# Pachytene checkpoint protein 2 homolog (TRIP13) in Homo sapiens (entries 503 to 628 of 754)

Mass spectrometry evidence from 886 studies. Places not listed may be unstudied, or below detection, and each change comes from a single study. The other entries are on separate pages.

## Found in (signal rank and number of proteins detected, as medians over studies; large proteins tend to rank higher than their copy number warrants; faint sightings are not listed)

* pancreas: #4200 of 6400 (1 study)
* transplanted colon organoids: #4300 of 6700 (1 study)
* N/TERT-1 keratinocytes: #4600 of 6900 (1 study)
* breast tumor: #4500 of 6700 (1 study)
* RC-K8 cells: #4900 of 7800 (1 study)
* KM12 cells: #4700 of 6700 (1 study)
* liver metastasis: #4800 of 7000 (1 study)
* Merkel cell carcinoma xenograft tumor (Homo sapiens with Mus musculus): #6100 of 11000 (1 study)
* valve interstitial cells: #5200 of 7600 (1 study)
* iPSC-derived dopaminergic neurons: #5900 of 8800 (1 study)

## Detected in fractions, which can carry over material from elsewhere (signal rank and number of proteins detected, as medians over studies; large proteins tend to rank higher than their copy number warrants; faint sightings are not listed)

* 16HBE14o- cells, microvesicles: #220 of 3800 (1 study)
* PC-3 cells, extracellular vesicles: #310 of 3600 (1 study)
* SHEP21N cells, membranes: #310 of 3200 (1 study)
* 16HBE14o- cells, microvesicles (Homo sapiens with Mycobacteroides abscessus): #410 of 4500 (1 study)
* LAPC-4 cells, extracellular vesicles: #490 of 5600 (1 study)
* RPMI 8226 cells, cell surface: #360 of 2900 (2 studies, 340 to 390)
* HEK293F cells, cytoplasm: #520 of 5700 (1 study)
* HEK293 cells, polysome fractions 9-10: #380 of 2900 (1 study)
* HEK293 cells, cytosol: #430 of 3500 (1 study)
* HEK293F cells, cytosol: #410 of 2900 (1 study)
* HT-1197 cells, amyloid fraction: #300 of 1500 (1 study)
* K562 cells, lysosomal insoluble fraction: #500 of 3600 (1 study)
* AMO-1 cells, cell surface: #480 of 2600 (1 study)
* ARH-77 cells, cell surface: #490 of 2500 (1 study)
* T128 cells, cell surface: #530 of 2800 (1 study)
* MIA PaCa-2 cells, soluble fraction: #460 of 2000 (1 study)
* LNCaP cells, extracellular vesicles: #650 of 3800 (1 study)
* fibroblasts, cytosol (Homo sapiens with Murine respirovirus): #810 of 5900 (1 study)
* BEAS-2B cells, cytoplasm: #670 of 3800 (1 study)
* fibroblasts, cytosol: #870 of 6100 (1 study)
* Jurkat cells, extracellular vesicles: #800 of 4600 (1 study)
* IMR-90 cells, soluble fraction: #1000 of 7100 (1 study)
* MM.1S cells, cell surface: #650 of 2900 (1 study)
* HEK293 cells, soluble fraction: #840 of 4300 (1 study)
* HEK293T cells, FUS droplets: #670 of 2400 (1 study)
* Expi293F cells, extracellular vesicles: #760 of 2900 (1 study)
* NB-EBC1 cells, plasma membrane: #1000 of 5000 (1 study)
* NGP cells, plasma membrane: #1200 of 5500 (1 study)
* L363 cells, cell surface: #860 of 3000 (1 study)
* IMR-90 cells, insoluble fraction: #1400 of 7300 (1 study)
* neuroblastoma xenograft, plasma membrane: #1200 of 4400 (1 study)
* NLF cells, plasma membrane: #1200 of 4300 (1 study)
* K562 cells, NP-40-soluble fraction: #1400 of 5400 (1 study)
* A549 cells, late endosomes (Homo sapiens with Influenza A virus): #2100 of 7200 (1 study)

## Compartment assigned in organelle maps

* cytosol: U2OS cells, Flp-In 293 cells, HEK293 cells, SGBS preadipocytes, iPSC-CMs, CFBE41o- cells, A549 cells

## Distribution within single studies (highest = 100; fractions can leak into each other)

* pleura cancer cell lines 100, thyroid cancer cells 94, urinary tract cancer cells 60, kidney cancer cell lines 59, down to bone cancer cell lines 28
* HCC1954 cells 100, HCC1937 cells 25, HCC70 cells 23, HCC1569 cells 22, down to LCC2 cells 15
* SCC61 cells 100, JSQ-3 cells 35, SQ20B cells 25
* KOPN-8 cells cell surface 100, BEL-1 cells cell surface 84, SEM cells cell surface 68, EBV B lymphoblastoid cells cell surface 46, down to SUP-B15 cells cell surface 20
* NB4 cells 100, HL-60 cells 91, SKM-1 cells 83, PLB-985 cells 78, down to MM1 cells 20
* SK-MEL-1 cells 100, A375 cells 76, RPMI-7951 cells 74, G-361 cells 67, down to SK-MEL-3 cells 39
* A3 cells 100, DND-41 cells 59, BE-13 cells 51, Jurkat cells 50, down to COG-LL-394h cells 14
* COR-L24 cells 100, KYSE-270 cells 97, SU.86.86 cells 57, TT cells 47
* MKN cells 100, HFE cells 95, NUGC cells 26
* SNU-182 cells 100, HLF cells 75, PH5CH hepatocytes 61, SNU-387 cells 53, down to HepG2 cells 14
* NCI-H1975 cells 100, SK-MEL-147 cells 92, NCI-H2030 cells 88, A431 cells 77, down to SK-MEL-2 cells 28
* HPAC cells 100, MIA PaCa-2 cells 93, Panc 10.05 cells 55, SW1990 cells 48, down to PANC-1 cells 47
* Jurkat cells 100, GAMG cells 63, A549 cells 62, HEK293 cells 54, down to HepG2 cells 3
* SNU-182 cells 100, HLF cells 75, PH5CH-LTm cells 67, PH5CM-LTb1 cells 62, down to HepG2 cells 14
* NCI-H1437 cells culture medium 100, NCI-H1975 cells culture medium 39, NCI-H23 cells culture medium 16
* KURAMOCHI cells 100, NIH:OVCAR-3 cells 71, CaOV3 cells 69, SK-OV-3 cells 66, down to IGROV1 cells 45
* bone marrow reticulocytes 100, reticulocytes 35
* fractions of neural stem cells: cytosol 100, whole 88, nucleus 24
* fractions of MDA-MB-231 cells: small extracellular vesicles 100, blebbisomes 97, motile vesicles 79, large extracellular vesicles 38

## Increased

* 22Rv1 prostate cancer cells vs benign RWPE-1 cells, both in MEM, in human 22Rv1 prostate cancer cells vs human RWPE-1 benign prostate epithelial cells: 2.4-fold (n=3)
* EBV infection (4 days) vs uninfected, in primary B cells isolated from human peripheral blood and cultured: 5.8-fold (n=3)
* EBV infection (7 days) vs uninfected, in primary B cells isolated from human peripheral blood and cultured: 5.8-fold (n=3)
* EBV infection (14 days) vs uninfected, in primary B cells isolated from human peripheral blood and cultured: 6.1-fold (n=3)
* EBV infection (28 days) vs uninfected, in primary B cells isolated from human peripheral blood and cultured: 4.7-fold (n=3)
* bone marrow (immature) reticulocytes vs circulating reticulocytes, in human bone marrow reticulocytes vs human circulating reticulocytes isolated from peripheral blood: 2.4-fold (n=4)
* BT-549 triple-negative breast cancer cells vs non-tumorigenic MCF-10A cells, in human BT-549 breast cancer cells vs human MCF-10A breast epithelial cells: 1.7-fold (n=9)
* alpha variant SARS-CoV-2 (7 days) vs not infected, in human Calu-3 lung adenocarcinoma cells: 1.4-fold (n=3)
* ADAM12S overexpression vs ZsGreen control, in human H1688 small cell lung cancer cells stably expressing ZsGreen: 1.7-fold (n=3)
* BRG1 knockout after 8 months vs early time point, in human HCT116 colorectal cancer cells: 1.3-fold (n=2)
* heat shock vs control, in crude chromatin fraction of human HEK293 cells: 2.6-fold (n=3)
* heat shock followed by recovery vs control, in crude chromatin fraction of human HEK293 cells: 2.7-fold (n=3)
* ATG12 knockout vs wild type, in day-12 induced neurons derived from human H9 embryonic stem cells: 1.4-fold (n=3)
* iPSC 201B7 vs parental dermal fibroblasts, in human induced pluripotent stem cells 201B7 vs human dermal fibroblasts HDF1388 in culture: 1.5-fold (n=3)
* JC polyomavirus infection (day 14) vs mock infection, in small extracellular vesicles from the supernatant of human iPSC-derived astrocytes: quantified only in JCPyV D14 (n=4)
* JC polyomavirus infection (day 21) vs mock infection, in small extracellular vesicles from the supernatant of human iPSC-derived astrocytes: quantified only in JCPyV D21 (n=4)
* passage 0 vs day 17 of differentiation, in human induced pluripotent stem cells differentiated into keratinocytes in culture: 1.7-fold (n=5)
* chronic BRAF-inhibitor resistant vs parental, both DMSO-treated, in human K029A melanoma cells: 1.8-fold (n=3)
* ATP6V1E1 knockdown vs non-targeting control, in lysosomes isolated by Lyso-IP from human K562 CRISPRi cells (total lysosomal extract): 1.3-fold (n=3)
* imatinib-resistant ImR vs parental K562, both drug-free, in human K562 chronic myeloid leukemia cells and their imatinib-resistant derivative ImR: 1.8-fold (n=4)
* squamous cell carcinoma vs adenocarcinoma, in early-stage non-small cell lung cancer tumours: 1.6-fold (n=32)
* large cell carcinoma vs adenocarcinoma, in early-stage non-small cell lung cancer tumours: 1.6-fold (n=22)
* large cell neuroendocrine carcinoma vs adenocarcinoma, in early-stage non-small cell lung cancer tumours: 2-fold (n=10)
* sotorasib plus JWJ-01-306 vs sotorasib alone (5 days), in human pancreatic ductal adenocarcinoma cells: 1.7-fold (n=3)
* PC3 prostate cancer cells vs benign RWPE-1 cells, both in MEM, in human PC3 prostate cancer cells vs human RWPE-1 benign prostate epithelial cells: 2-fold (n=3)
* 48 h after enzymatic dissociation vs undissociated monolayer, in human induced pluripotent stem cell-derived retinal pigment epithelium monolayers: 4.5-fold (n=3)
* palbociclib alone (enlarged) vs palbociclib plus Torin1 for 6 days, in human RPE1 cells arrested in G1 with palbociclib: 2.1-fold (n=3)
* enlarged cells vs contact-inhibited cells, both in palbociclib for 6 days, in human RPE1 cells arrested in G1 with palbociclib: 3-fold (n=3)
* KSFM vs MEM culture medium in RWPE-1 cells, in human RWPE-1 benign prostate epithelial cells: 1.7-fold (n=3)
* MVA infection (12 h) vs mock-infected (12 h), in PMA-differentiated human THP-1 macrophages: 1.4-fold (n=2)
* MVA infection with cytosine arabinoside (12 h) vs mock-infected (12 h), in PMA-differentiated human THP-1 macrophages: 1.4-fold (n=2)
* etoposide-resistant WERI-ETOR vs parental WERI-RB1, in human WERI-RB1 retinoblastoma cells: 2-fold (n=5)

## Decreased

* 6 Gy irradiation (48 h) vs untreated, in PBRM1 knockout cells, in human 1BR3-hTERT immortalized fibroblasts: 1.4-fold (n=2)
* dBET6-resistant vs parental, in human A1847 ovarian cancer cells: 1.8-fold (n=4)
* bleomycin (60 ug/mL, 72 h) vs DMSO control, in human A549 lung adenocarcinoma cells: 2.1-fold (n=5)
* osteogenic induction for 14 days vs growth medium (day 0), mock control cells, in human ASC/TERT1 adipose-derived mesenchymal stem cells carrying an empty vector: 1.8-fold (n=3)
* osteogenic induction for 14 days vs growth medium (day 0), control shRNA cells, in human ASC/TERT1 adipose-derived mesenchymal stem cells carrying a control shRNA vector: 2.3-fold (n=3)
* 24 h after induction vs uninduced, both DMSO vehicle, in chromatin fraction of human BLaER1 cells: 1.6-fold (n=3)
* 20 µM E2 vs untreated, in human BT474 breast cancer cells: 1.7-fold (n=4)
* tazemetostat vs DMSO, wild-type HIV-1 infection, in human CD4+ T cells infected in vitro with wild-type HIV-1: 1.6-fold (n=6)
* day 70 vs day 0 of differentiation, in human cerebral organoids derived from stem cells: 1.6-fold (n=4)
* day 120 vs day 0 of differentiation, in human cerebral organoids derived from stem cells: 1.6-fold (n=4)
* doxycycline-induced EWSR1-FLI1 knockdown vs untreated, in human CHLA-10 Ewing sarcoma cells with doxycycline-inducible EWSR1-FLI1 shRNA: 1.5-fold (n=3)
* cortical organoids (IDMA medium) vs undifferentiated iPSCs, in 10-week cortical organoids differentiated from human induced pluripotent stem cells vs human induced pluripotent stem cells (UCLiOO017-A-1 line): 19-fold (n=3)
* cortical organoids (BrainPhys medium) vs undifferentiated iPSCs, in 10-week cortical organoids differentiated from human induced pluripotent stem cells vs human induced pluripotent stem cells (UCLiOO017-A-1 line): 11-fold (n=3)
* STM METTL3 inhibitor vs DMSO, in cultured human cells: 1.3-fold (n=4)
* conversion into adipocyte-like cells vs non-converted fibroblasts, in normal human dermal fibroblasts cultured in vitro: quantified only in Fibroblasts (n=6)
* 14 days of differentiation (PBS) vs undifferentiated, in human neural stem cells differentiated in culture for 14 days vs human neural stem cells in culture: 1.9-fold (n=3)
* doxycycline-induced EWSR1-FLI1 knockdown vs untreated, in human EW-22 Ewing sarcoma cells with doxycycline-inducible EWSR1-FLI1 shRNA: 1.8-fold (n=3)
* doxycycline-induced EWSR1-ERG knockdown vs untreated, in human EW-3 Ewing sarcoma cells with doxycycline-inducible EWSR1-ERG shRNA: 1.7-fold (n=3)
* 5 µM FRB44 vs untreated, in patient-derived GNS166 glioma stem cells cultured as adherent neural stem cell cultures: 1.9-fold (n=4)
* 5 µM FRB56 vs untreated, in patient-derived GNS166 glioma stem cells cultured as adherent neural stem cell cultures: 1.9-fold (n=4)
* YRDC knockdown vs control knockdown, both in high threonine medium, in human GSC456 glioblastoma stem cells: 1.8-fold (n=4)
* gefitinib-resistant HCC827/GR vs parental HCC827, in human HCC827 lung adenocarcinoma cells: 1.8-fold (n=3)
* CSC-enriched spheroids in serum-free 3D culture vs adherent parental cells in serum-containing medium, in human HCT116 colorectal cancer cells: 3-fold (n=3)
* chronic heat stress 39 °C for 4 days vs 37 °C, wild type, in human HEK293T cells: 1.6-fold (n=3)
* chronic heat stress 39 °C for 4 days vs 37 °C, Hsp90α knockout, in human HEK293T cells: 1.5-fold (n=3)
* chronic heat stress 39 °C for 4 days vs 37 °C, Hsp90β knockout, in human HEK293T cells: 1.5-fold (n=3)
* simvastatin (25 µM, 48 h) vs vehicle control, in human HepG2 cells: 2.1-fold (n=3, technical repeats)
* sodium butyrate (0.5 mM, 5 days) vs undifferentiated, in human HL-60 clone 15 cells: 1.6-fold (n=4)
* CD44 siRNA knockdown vs control, in human Hs578T breast cancer cells: 1.4-fold (n=3)
* PHD2 and GSTP1 double knockout vs control, in human HT29 colorectal cancer cells: 1.6-fold (n=3)